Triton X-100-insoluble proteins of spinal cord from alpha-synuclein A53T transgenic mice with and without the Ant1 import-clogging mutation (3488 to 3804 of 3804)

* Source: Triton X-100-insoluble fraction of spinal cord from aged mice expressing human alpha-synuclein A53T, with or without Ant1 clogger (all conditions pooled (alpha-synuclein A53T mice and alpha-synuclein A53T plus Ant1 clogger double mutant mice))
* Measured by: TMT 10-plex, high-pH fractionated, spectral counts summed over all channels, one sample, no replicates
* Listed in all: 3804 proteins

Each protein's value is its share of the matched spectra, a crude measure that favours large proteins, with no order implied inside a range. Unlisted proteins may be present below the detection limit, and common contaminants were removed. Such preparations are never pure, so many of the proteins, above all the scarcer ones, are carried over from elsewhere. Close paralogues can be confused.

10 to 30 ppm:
* Serine/threonine-protein kinase LMTK1 (Aatk) [Q80YE4]
* Phospholipid-transporting ATPase ABCA3 (Abca3) [Q8R420]
* ATP-binding cassette sub-family D member 1 (Abcd1) [P48410]
* Alpha/beta hydrolase domain-containing protein 17B (Abhd17b) [Q7M759]
* (Lyso)-N-acylphosphatidylethanolamine lipase (Abhd4) [Q8VD66]
* Monoacylglycerol lipase ABHD6 (Abhd6) [Q8R2Y0]
* Ankyrin repeat- and BTB/POZ domain-containing protein 3 (Abtb3) [Q6GQW0]
* Short-chain specific acyl-CoA dehydrogenase, mitochondrial (Acads) [Q07417]
* Short/branched chain specific acyl-CoA dehydrogenase, mitochondrial (Acadsb) [Q9DBL1]
* Malonate--CoA ligase ACSF3, mitochondrial (Acsf3) [Q3URE1]
* A disintegrin and metalloproteinase with thrombospondin motifs 4 (Adamts4) [Q8BNJ2]
* Adenylate cyclase type 5 (Adcy5) [P84309]
* Aminoacyl tRNA synthase complex-interacting multifunctional protein 1 (Aimp1) [P31230]
* AH receptor-interacting protein (Aip) [O08915]
* A-kinase anchor protein 10, mitochondrial (Akap10) [O88845]
* A-kinase anchoring protein 17A (Akap17a) [A0AAA9WW07]
* CD166 antigen (Alcam) [Q61490]
* Mitochondrial 10-formyltetrahydrofolate dehydrogenase (Aldh1l2) [Q8K009]
* Rabankyrin-5 (Ankfy1) [Q810B6]
* Ankyrin repeat domain-containing protein 34B (Ankrd34b) [Q3UUF8]
* Annexin A1 (Anxa1) [P10107]
* Amyloid-beta A4 precursor protein-binding family A member 2 (Apba2) [P98084]
* Rho GTPase-activating protein 21 (Arhgap21) [Q6DFV3]
* Rho GTPase-activating protein 26 (Arhgap26) [Q6ZQ82]
* Rho GTPase-activating protein 27 (Arhgap27) [A2AB59]
* ADP-ribosylation factor-like protein 4C (Arl4c) [P61208]
* Armadillo repeat-containing protein 10 (Armc10) [Q9D0L7]
* Armadillo repeat-containing protein 6 (Armc6) [Q8BNU0]
* Acid-sensing ion channel 1 (Asic1) [Q6NXK8]
* Argininosuccinate lyase (Asl) [Q91YI0]
* Caytaxin (Atcay) [Q8BHE3]
* Phospholipid-transporting ATPase IH (Atp11a) [P98197]
* Late secretory pathway protein AVL9 homolog (Avl9) [Q80U56]
* BBSome complex member BBS2 (Bbs2) [Q9CWF6]
* BBSome complex member BBS5 (Bbs5) [Q9CZQ9]
* Mitochondrial chaperone BCS1 (Bcs1l) [Q9CZP5]
* Protein bicaudal D homolog 1 (Bicd1) [Q8BR07]
* UPF0696 protein C11orf68 homolog (Bles03) [Q8VD62]
* MKIAA4127 protein (Bltp3a) [Q570Z6]
* BRI3-binding protein (Bri3bp) [Q8BXV2]
* BTB/POZ domain-containing protein 17 (Btbd17) [Q9DB72]
* Complement C1q tumor necrosis factor-related protein 4 (C1qtnf4) [Q8R066]
* Phospholipid transfer protein C2CD2L (C2cd2l) [Q80X80]
* Voltage-dependent L-type calcium channel subunit beta-3 (Cacnb3) [P54285]
* Voltage-dependent calcium channel gamma-2 subunit (Cacng2) [O88602]
* Calmodulin-regulated spectrin-associated protein 1 (Camsap1) [A2AHC3]
* Coiled-coil domain-containing protein 92 (Ccdc92) [Q8VDN4]
* Serine-rich coiled-coil domain-containing protein 2 (Ccser2) [Q3UHI0]
* Hematopoietic progenitor cell antigen CD34 (Cd34) [Q64314]
* CD99 antigen-like protein 2 (Cd99l2) [Q8BIF0]
* Cyclin-dependent kinase 14 (Cdk14) [O35495]
* Centrosomal protein of 131 kDa (Cep131) [Q62036]
* Carboxylesterase 1C (Ces1c) [P23953]
* Complement factor H (Cfh) [P06909]
* Cytosolic iron-sulfur assembly component 2B (Ciao2b) [Q9D187]
* CAP-Gly domain-containing linker protein 3 (Clip3) [B9EHT4]
* Citramalyl-CoA lyase, mitochondrial (Clybl) [Q8R4N0]
* Connector enhancer of kinase suppressor of ras 2 (Cnksr2) [Q80YA9]
* Ciliary neurotrophic factor (Cntf) [P51642]
* Cytochrome c oxidase assembly factor 6 homolog (Coa6) [Q8BGD8]
* Type IV collagen alpha 6 chain (Col4a6) [Q9ESQ1]
* 2-methoxy-6-polyprenyl-1,4-benzoquinol methylase, mitochondrial (Coq5) [Q9CXI0]
* Ubiquinone biosynthesis monooxygenase COQ6, mitochondrial (Coq6) [Q8R1S0]
* Coronin-7 (Coro7) [Q9D2V7]
* Copine-1 (Cpne1) [Q8C166]
* D-ribitol-5-phosphate cytidylyltransferase (Crppa) [Q5RJG7]
* Quinone oxidoreductase-like protein 1 (Cryzl1) [Q921W4]
* Casein kinase I isoform epsilon (Csnk1e) [Q9JMK2]
* Transcriptional repressor CTCF (Ctcf) [Q61164]
* Alpha-catulin (Ctnnal1) [O88327]
* Cathepsin S (Ctss) [O70370]
* Cullin-9 (Cul9) [Q80TT8]
* NADPH oxidase 2 (Cybb) [Q61093]
* Diacylglycerol lipase-alpha (Dagla) [Q6WQJ1]
* m7GpppX diphosphatase (Dcps) [Q9DAR7]
* Diacylglycerol O-acyltransferase 1 (Dgat1) [Q9Z2A7]
* Diacylglycerol kinase gamma (Dgkg) [Q91WG7]
* 7-dehydrocholesterol reductase (Dhcr7) [O88455]
* Protein diaphanous homolog 1 (Diaph1) [O08808]
* Disks large homolog 5 (Dlg5) [E9Q9R9]
* Dystrophia myotonica WD repeat-containing protein (Dmwd) [Q08274]
* Dedicator of cytokinesis protein 2 (Dock2) [Q8C3J5]
* Dedicator of cytokinesis protein 4 (Dock4) [P59764]
* Dedicator of cytokinesis protein 5 (Dock5) [B2RY04]
* Dihydropyrimidinase-related protein 4 (Dpysl4) [O35098]
* Desmoplakin (Dsp) [E9Q557]
* EH domain-containing protein 2 (Ehd2) [Q8BH64]
* Eukaryotic translation initiation factor 4E (Eif4e) [P63073]
* EARP and GARP complex-interacting protein 1 (Eipr1) [Q8K0G5]
* Protein ELFN1 (Elfn1) [Q8C8T7]
* Very long chain fatty acid elongase 5 (Elovl5) [Q8BHI7]
* Bis(5'-adenosyl)-triphosphatase enpp4 (Enpp4) [Q8BTJ4]
* Ectonucleoside triphosphate diphosphohydrolase 2 (Entpd2) [O55026]
* Ephrin type-A receptor 3 (Epha3) [P29319]
* Coagulation factor XIII A chain (F13a1) [Q8BH61]
* FAS-associated factor 1 (Faf1) [P54731]
* Actin-associated protein FAM107A (Fam107a) [Q78TU8]
* FGFR1 oncogene partner 2 homolog (Fgfr1op2) [Q9CRA9]
* FK506-binding protein 15 (Fkbp15) [Q6P9Q6]
* Sodium/potassium-transporting ATPase subunit gamma (Fxyd2) [Q04646]
* Gag-Pol polyprotein (gag-pro-pol) [G4V4Z1]
* Galactocerebrosidase (Galc) [P54818]
* Glutamine amidotransferase-like class 1 domain-containing protein 1 (Gatd1) [Q8BFQ8]
* Glycine amidinotransferase, mitochondrial (Gatm) [Q9D964]
* Golgi-specific brefeldin A-resistance guanine nucleotide exchange factor 1 (Gbf1) [Q6DFZ1]
* Glutathione hydrolase 7 (Ggt7) [Q99JP7]
* Glucosamine-6-phosphate deaminase 2 (Gnpda2) [Q9CRC9]
* Golgi-associated PDZ and coiled-coil motif-containing protein (Gopc) [Q8BH60]
* Glycerol-3-phosphate acyltransferase 1, mitochondrial (Gpam) [Q61586]
* Growth factor receptor-bound protein 10 (Grb10) [Q60760]
* Glutamate receptor-interacting protein 1 (Grip1) [Q925T6]
* Eukaryotic peptide chain release factor GTP-binding subunit ERF3B (Gspt2) [Q149F3]
* Hyaluronan and proteoglycan link protein 3 (Hapln3) [Q80WM5]
* Potassium/sodium hyperpolarization-activated cyclic nucleotide-gated channel 1 (Hcn1) [O88704]
* Hydroxymethylglutaryl-CoA lyase, mitochondrial (Hmgcl) [P38060]
* Hyccin 2 (Hycc2) [Q8C729]
* Isoamyl acetate-hydrolyzing esterase 1 homolog (Iah1) [Q9DB29]
* Intraflagellar transport protein 122 homolog (Ift122) [Q6NWV3]
* Intraflagellar transport protein 22 homolog (Ift22) [Q9DAI2]
* Immunoglobulin heavy constant gamma 2C (Ighg2c) [F6TQW2]
* Immunoglobulin superfamily member 21 (Igsf21) [Q7TNR6]
* Protein turtle homolog B (Igsf9b) [E9PZ19]
* Scaffold protein ILK (Ilk) [O55222]
* E3 ubiquitin-protein ligase Itchy (Itch) [Q8C863]
* Inter-alpha-trypsin inhibitor heavy chain H2 (Itih2) [Q61703]
* Protein IWS1 homolog (Iws1) [Q8C1D8]
* Katanin p60 ATPase-containing subunit A-like 1 (Katnal1) [Q8K0T4]
* Voltage-gated potassium channel subunit beta-1 (Kcnab1) [P63143]
* BTB/POZ domain-containing adapter for CUL3-mediated RhoA degradation protein 3 (Kctd10) [Q922M3]
* 3-ketodihydrosphingosine reductase (Kdsr) [Q6GV12]
* KH domain-containing, RNA-binding, signal transduction-associated protein 2 (Khdrbs2) [Q9WU01]
* Kinesin-like protein KIF1B (Kif1b) [Q60575]
* La-related protein 4 (Larp4) [Q8BWW4]
* La-related protein 4B (Larp4b) [Q6A0A2]
* La-related protein 7 (Larp7) [Q05CL8]
* Leucine-rich repeat LGI family member 4 (Lgi4) [Q8K1S1]
* Protein ERGIC-53 (Lman1) [Q9D0F3]
* Lipase maturation factor 1 (Lmf1) [Q3U3R4]
* Serine/threonine-protein kinase LMTK2 (Lmtk2) [Q3TYD6]
* Lysophospholipid acyltransferase LPCAT4 (Lpcat4) [Q6NVG1]
* Acyl-CoA:lysophosphatidylglycerol acyltransferase 1 (Lpgat1) [Q91YX5]
* U6 snRNA-associated Sm-like protein LSm6 (Lsm6) [P62313]
* Mitogen-activated protein kinase kinase kinase 13 (Map3k13) [Q1HKZ5]
* Microtubule-associated protein 9 (Map9) [Q3TRR0]
* E3 ubiquitin-protein ligase MARCHF5 (Marchf5) [Q3KNM2]
* Microtubule-associated serine/threonine-protein kinase 4 (Mast4) [Q811L6]
* Methylcrotonoyl-CoA carboxylase beta chain, mitochondrial (Mccc2) [Q3ULD5]
* Multiple epidermal growth factor-like domains protein 10 (Megf10) [Q6DIB5]
* Protein MEMO1 (Memo1) [Q91VH6]
* Mitofusin-1 (Mfn1) [Q811U4]
* E3 ubiquitin-protein ligase MIB1 (Mib1) [Q80SY4]
* E3 ubiquitin-protein ligase makorin-2 (Mkrn2) [Q9ERV1]
* MOB kinase activator 2 (Mob2) [Q8VI63]
* MOB-like protein phocein (Mob4) [Q6PEB6]
* Large ribosomal subunit protein uL1m (Mrpl1) [Q99N96]
* Large ribosomal subunit protein bL28m (Mrpl28) [Q9D1B9]
* Large ribosomal subunit protein uL4m (Mrpl4) [Q9DCU6]
* Large ribosomal subunit protein mL45 (Mrpl45) [Q9D0Q7]
* Large ribosomal subunit protein mL46 (Mrpl46) [Q9EQI8]
* Small ribosomal subunit protein bS16m (Mrps16) [Q9CPX7]
* Mitochondrial ubiquitin ligase activator of NFKB 1 (Mul1) [Q8VCM5]
* Unconventional myosin-Ig (Myo1g) [Q5SUA5]
* Rab effector MyRIP (Myrip) [Q8K3I4]
* Neuron navigator 1 (Nav1) [Q8CH77]
* Nuclear cap-binding protein subunit 3 (Ncbp3) [Q8BZR9]
* Nuclear factor NF-kappa-B p105 subunit (Nfkb1) [P25799]
* NHS-like protein 1 (Nhsl1) [Q8CAF4]
* NF-kappa-B inhibitor-interacting Ras-like protein 1 (Nkiras1) [Q8CEC5]
* Neurolysin, mitochondrial (Nln) [Q91YP2]
* Non-POU domain-containing octamer-binding protein (Nono) [Q99K48]
* Neuropilin-1 (Nrp1) [P97333]
* NT-3 growth factor receptor (Ntrk3) [Q6VNS1]
* FMR1-interacting protein NUFIP2 (Nufip2) [Q5F2E7]
* Nuclear pore complex protein Nup50 (Nup50) [Q9JIH2]
* Occludin (Ocln) [Q61146]
* Inositol polyphosphate 5-phosphatase OCRL (Ocrl) [Q6NVF0]
* Noelin-3 (Olfm3) [P63056]
* Olfactomedin-like protein 3 (Olfml3) [Q8BK62]
* Optineurin (Optn) [Q8K3K8]
* Serine/threonine-protein kinase OSR1 (Oxsr1) [Q6P9R2]
* Serine/threonine-protein kinase PAK 2 (Pak2) [Q8CIN4]
* Bifunctional 3'-phosphoadenosine 5'-phosphosulfate synthase 1 (Papss1) [Q60967]
* InaD-like protein (Patj) [Q63ZW7]
* Protein polybromo-1 (Pbrm1) [Q8BSQ9]
* Choline-phosphate cytidylyltransferase A (Pcyt1a) [P49586]
* [Pyruvate dehydrogenase (acetyl-transferring)] kinase isozyme 2, mitochondrial (Pdk2) [Q9JK42]
* PDZ and LIM domain protein 4 (Pdlim4) [P70271]
* PDZ domain-containing protein 11 (Pdzd11) [Q9CZG9]
* Phosphoribosylformylglycinamidine synthase (Pfas) [Q5SUR0]
* Prefoldin subunit 1 (Pfdn1) [Q9CWM4]
* Prefoldin subunit 4 (Pfdn4) [Q3UWL8]
* Phosphoacetylglucosamine mutase (Pgm3) [Q9CYR6]
* Membrane-associated progesterone receptor component 2 (Pgrmc2) [Q80UU9]
* Phosphatase and actin regulator 4 (Phactr4) [Q501J7]
* PHD finger protein 14 (Phf14) [Q9D4H9]
* Phosphorylase b kinase regulatory subunit alpha, liver isoform (Phka2) [Q8BWJ3]
* Phosphoethanolamine/phosphocholine phosphatase (Phospho1) [Q8R2H9]
* Phosphatidylinositol 4-kinase type 2-alpha (Pi4k2a) [Q2TBE6]
* PRKCA-binding protein (Pick1) [Q62083]
* Phosphatidylinositol 4-phosphate 3-kinase C2 domain-containing subunit alpha (Pik3c2a) [Q61194]
* 1-phosphatidylinositol 4,5-bisphosphate phosphodiesterase delta-4 (Plcd4) [Q8K3R3]
* 1-phosphatidylinositol 4,5-bisphosphate phosphodiesterase epsilon-1 (Plce1) [Q8K4S1]
* Pleckstrin homology domain-containing family G member 3 (Plekhg3) [Q4VAC9]
* Pleckstrin homology domain-containing family H member 1 (Plekhh1) [Q80TI1]
* Phospholipid phosphatase 4 (Plpp4) [Q0VBU9]
* Plexin-A1 (Plxna1) [P70206]
* Calcium-independent phospholipase A2-gamma (Pnpla8) [Q8K1N1]
* Protein O-glucosyltransferase 1 (Poglut1) [Q8BYB9]
* Liprin-beta-1 (Ppfibp1) [Q8C8U0]
* Inositol hexakisphosphate and diphosphoinositol-pentakisphosphate kinase 2 (Ppip5k2) [Q6ZQB6]
* Phostensin (Ppp1r18) [Q8BQ30]
* Protein phosphatase 1 regulatory subunit 21 (Ppp1r21) [Q3TDD9]
* Serine/threonine-protein phosphatase 6 regulatory subunit 2 (Ppp6r2) [Q8R3Q2]
* Polyglutamine-binding protein 1 (Pqbp1) [Q91VJ5]
* Peroxiredoxin-4 (Prdx4) [O08807]
* Phosphatidylinositol 3,4,5-trisphosphate-dependent Rac exchanger 1 protein (Prex1) [Q69ZK0]
* 5'-AMP-activated protein kinase subunit beta-2 (Prkab2) [Q6PAM0]
* U4/U6 small nuclear ribonucleoprotein Prp31 (Prpf31) [Q8CCF0]
* PH and SEC7 domain-containing protein 1 (Psd) [Q5DTT2]
* Proteasome inhibitor PI31 subunit (Psmf1) [Q8BHL8]
* Prostaglandin reductase 2 (Ptgr2) [Q8VDQ1]
* Tyrosine-protein phosphatase non-receptor type 5 (Ptpn5) [P54830]
* Pentraxin-related protein PTX3 (Ptx3) [P48759]
* Pumilio homolog 3 (Pum3) [Q8BKS9]
* Pyrroline-5-carboxylate reductase 3 (Pycr3) [Q9DCC4]
* Glycogen phosphorylase, liver form (Pygl) [Q9ET01]
* Uncharacterized protein C1orf21 homolog (Q8K207)
* Protein Njmu-R1 (Q9CYI0)
* Ras-related protein Rab-23 (Rab23) [P35288]
* Ras-related protein Rab-27B (Rab27b) [Q99P58]
* DNA repair protein RAD50 (Rad50) [P70388]
* Ras-related protein Rap-2c (Rap2c) [Q8BU31]
* Rap guanine nucleotide exchange factor 3 (Rapgef3) [Q8VCC8]
* Ras association (RalGDS/AF-6) and pleckstrin homology domains 1 (Raph1) [F2Z3U3]
* Ras GTPase-activating protein 1 (Rasa1) [E9PYG6]
* Ras association domain-containing protein 2 (Rassf2) [Q8BMS9]
* Pre-mRNA-splicing factor RBM22 (Rbm22) [Q8BHS3]
* RCC1 and BTB domain-containing protein 2 (Rcbtb2) [Q99LJ7]
* Rhophilin-2 (Rhpn2) [Q8BWR8]
* GTP-binding protein Rit2 (Rit2) [P70425]
* Reactive oxygen species modulator 1 (Romo1) [P60603]
* RNA polymerase II-associated protein 3 (Rpap3) [Q9D706]
* Regulation of nuclear pre-mRNA domain-containing protein 1A (Rprd1a) [Q8VDS4]
* Ribosomal protein S6 kinase alpha-3 (Rps6ka3) [P18654]
* Rhotekin (Rtkn) [Q8C6B2]
* RUN and FYVE domain-containing protein 1 (Rufy1) [Q8BIJ7]
* Syndecan-3 (Sdc3) [Q64519]
* Protein transport protein Sec23B (Sec23b) [Q9D662]
* Selenium-binding protein 2 (Selenbp2) [Q63836]
* Alpha-1-antitrypsin 1-1 (Serpina1a) [P07758]
* Sphingosine-1-phosphate lyase 1 (Sgpl1) [Q8R0X7]
* Endophilin-A2 (Sh3gl1) [Q62419]
* Shootin-1 (Shtn1) [Q8K2Q9]
* Tyrosine-protein phosphatase non-receptor type substrate 1 (Sirpa) [P97797]
* Superkiller complex protein 3 (Skic3) [F8VPK0]
* Mitochondrial nicotinamide adenine dinucleotide transporter SLC25A51 (Slc25a51) [Q5HZI9]
* Proton-coupled zinc antiporter SLC30A1 (Slc30a1) [Q60738]
* Probable proton-coupled zinc antiporter SLC30A3 (Slc30a3) [P97441]
* Zinc transporter SLC39A7 (Slc39a7) [Q31125]
* Structural maintenance of chromosomes flexible hinge domain-containing protein 1 (Smchd1) [Q6P5D8]
* Spermine synthase (Sms) [P97355]
* Histone-lysine N-methyltransferase SMYD3 (Smyd3) [Q9CWR2]
* Sorting nexin-33 (Snx33) [Q4VAA7]
* Sorting nexin-4 (Snx4) [Q91YJ2]
* Spondin-1 (Spon1) [Q8VCC9]
* Spermidine synthase (Srm) [Q64674]
* Serine/threonine-protein kinase 32A (Stk32a) [Q8BGW6]
* Striatin-interacting protein 1 (Strip1) [Q8C079]
* Dolichyl-diphosphooligosaccharide--protein glycosyltransferase subunit STT3B (Stt3b) [Q3TDQ1]
* Synaptopodin-2 (Synpo2) [Q91YE8]
* Synaptotagmin-12 (Syt12) [Q920N7]
* Threonine--tRNA ligase 2, cytoplasmic (Tars3) [Q8BLY2]
* Tubulin-specific chaperone A (Tbca) [P48428]
* Transducin beta-like protein 3 (Tbl3) [Q8C4J7]
* Ribosome quality control complex subunit TCF25 (Tcf25) [Q8R3L2]
* Dimethyladenosine transferase 1, mitochondrial (Tfb1m) [Q8JZM0]
* Thrombospondin-1 (Thbs1) [P35441]
* Threonine synthase-like 1 (Thnsl1) [Q8BH55]
* Thrombospondin type-1 domain-containing protein 7A (Thsd7a) [Q69ZU6]
* Mitochondrial import inner membrane translocase subunit Tim29 (Timm29) [Q8BGX2]
* Transmembrane 9 superfamily member 2 (Tm9sf2) [P58021]
* Transmembrane 9 superfamily member 4 (Tm9sf4) [Q8BH24]
* Transmembrane protein 106B (Tmem106b) [Q80X71]
* Transmembrane protein 160 (Tmem160) [Q9D938]
* Transportin-2 (Tnpo2) [Q99LG2]
* Tenascin XB (Tnxb) [A0A5F8MPH8]
* Trafficking protein particle complex subunit 4 (Trappc4) [Q9ES56]
* E3 ubiquitin-protein ligase TRIM56 (Trim56) [Q80VI1]
* CCA tRNA nucleotidyltransferase 1, mitochondrial (Trnt1) [Q8K1J6]
* Tetraspanin-15 (Tspan15) [F7BWT7]
* Tubulin--tyrosine ligase (Ttl) [P38585]
* Polyglutamylase complex subunit TTLL1 (Ttll1) [Q91V51]
* UDP-N-acetylhexosamine pyrophosphorylase-like protein 1 (Uap1l1) [Q3TW96]
* Ubiquitin-conjugating enzyme E2 R2 (Ube2r2) [Q6ZWZ2]
* Ubiquitin recognition factor in ER-associated degradation protein 1 (Ufd1) [P70362]
* Regulator of nonsense transcripts 2 (Upf2) [A2AT37]
* Ubiquinol-cytochrome c reductase complex assembly factor 2 (Uqcc2) [Q9CQY6]
* Ubiquitin carboxyl-terminal hydrolase 10 (Usp10) [P52479]
* Ubiquitin carboxyl-terminal hydrolase 19 (Usp19) [Q3UJD6]
* Ubiquitin carboxyl-terminal hydrolase 25 (Usp25) [P57080]
* Ubiquitin carboxyl-terminal hydrolase 47 (Usp47) [Q8BY87]
* U3 small nucleolar RNA-associated protein 14 homolog A (Utp14a) [Q640M1]
* Protein VAC14 homolog (Vac14) [Q80WQ2]
* Vesicle-associated membrane protein 7 (Vamp7) [P70280]
* Vang-like protein 2 (Vangl2) [Q91ZD4]
* Vacuolar protein sorting-associated protein 26A (Vps26a) [P40336]
* von Willebrand factor (Vwf) [Q8CIZ8]
* pre-mRNA 3' end processing protein WDR33 (Wdr33) [Q8K4P0]
* WD repeat, SAM and U-box domain-containing protein 1 (Wdsub1) [Q9D0I6]
* WW domain-containing oxidoreductase (Wwox) [Q91WL8]
* Exportin-5 (Xpo5) [Q924C1]
* Tyrosine--tRNA ligase, mitochondrial (Yars2) [Q8BYL4]
* Zinc finger and BTB domain-containing protein 20 (Zbtb20) [Q8K0L9]
* Abscission/NoCut checkpoint regulator (Zfyve19) [Q9DAZ9]
* Protein kinase C binding protein 1 (Zmynd8) [Q80Y82]
* Cytoplasmic 60S subunit biogenesis factor ZNF622 (Znf622) [Q91VY9]
* Zinc finger SWIM domain-containing protein 8 (Zswim8) [Q3UHH1]